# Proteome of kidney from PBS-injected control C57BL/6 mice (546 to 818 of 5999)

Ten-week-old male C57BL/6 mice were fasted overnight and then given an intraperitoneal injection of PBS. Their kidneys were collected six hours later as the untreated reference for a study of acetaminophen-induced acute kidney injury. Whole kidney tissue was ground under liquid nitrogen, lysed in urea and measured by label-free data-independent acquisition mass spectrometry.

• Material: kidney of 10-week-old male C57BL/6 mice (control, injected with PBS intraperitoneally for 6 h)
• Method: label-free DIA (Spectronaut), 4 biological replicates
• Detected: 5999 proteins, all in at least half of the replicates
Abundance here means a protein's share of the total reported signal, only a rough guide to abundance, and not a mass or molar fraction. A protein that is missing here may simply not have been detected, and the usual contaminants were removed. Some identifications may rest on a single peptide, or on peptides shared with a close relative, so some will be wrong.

Kmo: 0.03%; Anxa4: 0.03%; Rpl9: 0.03%; Col4a1: 0.03%; Rpl13a: 0.03%; Slc25a1: 0.03%; Cnbp: 0.03%; Arpc2: 0.03%; Ndufc2: 0.03%; Xylb: 0.03%; Srsf3: 0.03%; Col4a2: 0.03%; Alad: 0.03%; Cmpk1: 0.03%; Psme1: 0.03%; Rps17: 0.03%; Tagln: 0.029%; Capza1: 0.029%; Fkbp1a: 0.029%; Sfxn1: 0.029%; Apool: 0.029%; Hspa4: 0.029%; Cand1: 0.029%; Rpl30: 0.029%; Fahd2a: 0.029%; Pgd: 0.029%.
Snrpd3: 0.029%; Cfh: 0.029%; Idh3g: 0.029%; Cnn3: 0.029%; Coq9: 0.029%; Acadsb: 0.029%; Scin: 0.029%; Tubb2b: 0.029%; Actn1: 0.028%; Prodh: 0.028%; Arpc5: 0.028%; Psmb6: 0.028%; Adh1: 0.028%; Cct2: 0.028%; Ube2n: 0.028%; Psma7: 0.028%; Col4a3: 0.028%; Slc4a1: 0.028%; Rhbg: 0.028%; Serpina6: 0.028%; Eef1g: 0.027%; Clic4: 0.027%; Cyb5a: 0.027%; Mmut: 0.027%; Lonp1: 0.027%; Bckdha: 0.027%.
Pbld1: 0.027%; Ube2v1/Ube2v2: 0.027%; Rpl7a: 0.027%; Dpysl2: 0.027%; Trap1: 0.027%; St13: 0.027%; Blvra: 0.027%; Ppp1ca: 0.026%; Psap: 0.026%; Slc43a2: 0.026%; Ube2k: 0.026%; Ube2l3: 0.026%; Mpp1: 0.026%; Rps4x: 0.026%; Dars1: 0.026%; Prkcsh: 0.026%; S100a11: 0.026%; Gsta3: 0.026%; Dhrs1: 0.026%; Krt19: 0.026%; Rps27: 0.026%; Ndufa11: 0.026%; Ca3: 0.026%; Tmem109: 0.025%; Hnrnpa1: 0.025%; Vapb: 0.025%.
Lrpprc: 0.025%; Hsdl2: 0.025%; Sypl1: 0.025%; Pnp: 0.025%; Susd2: 0.025%; Lta4h: 0.025%; Mtco2: 0.025%; Sri: 0.025%; Hnrnpl: 0.025%; Pls1: 0.025%; Erh: 0.025%; Cmpk2: 0.025%; Ugdh: 0.025%; Letm1: 0.025%; Acad9: 0.025%; Scrn2: 0.025%; Gipc2: 0.025%; Elob: 0.025%; Ugt3a1: 0.025%; Hykk: 0.025%; Fth1: 0.024%; Stip1: 0.024%; Glod4: 0.024%; Ndufs6: 0.024%; Vps35: 0.024%; Myl1/Myl3: 0.024%.
Slco1a4: 0.024%; Gclm: 0.024%; Slc25a13: 0.024%; Snrpe: 0.024%; Rps28: 0.024%; Ttc38: 0.024%; Fn1: 0.024%; Fabp1: 0.024%; Sar1b: 0.024%; Krt8: 0.024%; C1qbp: 0.024%; Npl: 0.023%; Amacr: 0.023%; Col6a1: 0.023%; Gna11: 0.023%; Sec61b: 0.023%; Ig kappa chain V-V region HP R16.7 (P01644): 0.023%; Dcxr: 0.023%; Gng12: 0.023%; Rps10: 0.023%; Slc3a2: 0.023%; Krt7: 0.023%; Rplp2: 0.023%; Rpl28: 0.023%; Rps15a: 0.023%; Tecr: 0.023%.
Dmgdh: 0.023%; Cyb5r3: 0.023%; Hydin: 0.023%; Psmb2: 0.023%; Mtnd4: 0.022%; Rab18: 0.022%; Epb41l3: 0.022%; Lypla1: 0.022%; Arl6ip1: 0.022%; Ig gamma-3 chain C region (P03987): 0.022%; Acox3: 0.022%; Iqgap1: 0.022%; Erp29: 0.022%; Mro: 0.022%; Slc67a1: 0.022%; Pccb: 0.022%; Cpsf6: 0.022%; Gnpda1: 0.022%; Hnrnpm: 0.022%; Rpl36: 0.022%; Lad1: 0.022%; Bcam: 0.022%; Copa: 0.022%; Mtatp8: 0.022%; Sdr39u1: 0.022%; Lum: 0.022%.
Ddx3x: 0.022%; Ig heavy chain V region AC38 205.12 (P06330): 0.022%; Ctnna1: 0.022%; Rpl17: 0.022%; Rps9: 0.022%; Lasp1: 0.022%; Psmc2: 0.022%; Nampt: 0.021%; Rps12: 0.021%; Gstt1: 0.021%; Erlin2: 0.021%; Shmt1: 0.021%; Rnh1: 0.021%; Pacsin2: 0.021%; Ddx5: 0.021%; Itgb1: 0.021%; Impa1: 0.021%; Uroc1: 0.021%; Psmd7: 0.021%; Hsd3b4: 0.021%; Arcn1: 0.021%; Dync1h1: 0.021%; Spta1: 0.021%; Tpmt: 0.021%; Sntb2: 0.021%; Slc12a3: 0.021%.
Agxt2: 0.021%; Dglucy: 0.021%; Dbt: 0.021%; Mtch2: 0.021%; Ptbp1: 0.021%; Mylk: 0.021%; Lsm3: 0.021%; Psma3: 0.021%; Eef1b: 0.02%; Ap2a2: 0.02%; Rps8: 0.02%; Add3: 0.02%; Acot9: 0.02%; Septin7: 0.02%; Csrp1: 0.02%; Bcap31: 0.02%; Uap1l1: 0.02%; Ptgr2: 0.02%; Crat: 0.02%; Srsf7: 0.02%; Khsrp: 0.02%; Fam151a: 0.02%; Psma4: 0.02%; Set: 0.02%; Aspa: 0.02%; Gstt2: 0.02%.
Nedd8: 0.02%; Cltrn: 0.02%; Rab10: 0.02%; Nars1: 0.02%; Mrpl12: 0.019%; Hnrnpab: 0.019%; Rpl15: 0.019%; Ppp3ca: 0.019%; Col1a1: 0.019%; Serpina3k: 0.019%; Cd36: 0.019%; Stx7: 0.019%; Sars1: 0.019%; Hagh: 0.019%; Atp5pf: 0.019%; Hmgb1: 0.019%; Slc2a2: 0.019%; Pdia6: 0.019%; Gstp1: 0.019%; Nsf: 0.019%; Mug1: 0.019%; Rps27l: 0.019%; Prelp: 0.019%; Nnt: 0.019%; Hp: 0.019%; Tns1: 0.019%.
Tubb5: 0.019%; Col14a1: 0.019%; Tcp1: 0.019%; Ugt1a2: 0.019%; Lmnb1: 0.019%; Ppp2r1a: 0.019%; Hnrnpc: 0.019%; Asah1: 0.018%; Bpgm: 0.018%; Slc5a1: 0.018%; Sacm1l: 0.018%; Epb41: 0.018%; Cfl1: 0.018%; Pcbd2: 0.018%; Gpd2: 0.018%; Fhl2: 0.018%; Psma6: 0.018%; Igkv6-17: 0.018%; Cct7: 0.018%; Actbl2: 0.018%; Rpl31: 0.018%; Rpl37a: 0.018%; Pygm: 0.018%; H2-D1: 0.018%; Gsta4: 0.018%; Nucb1: 0.018%.
Pals2: 0.018%; Ap2m1: 0.018%; Ctsz: 0.018%; Hsd11b1: 0.018%; Snx1: 0.018%; Ahcyl2: 0.018%; Myl9: 0.018%; Phpt1: 0.018%; Ppa1: 0.018%; Lmnb2: 0.018%; Gpd1l: 0.018%; Atad3a: 0.018%; Slc25a20: 0.018%.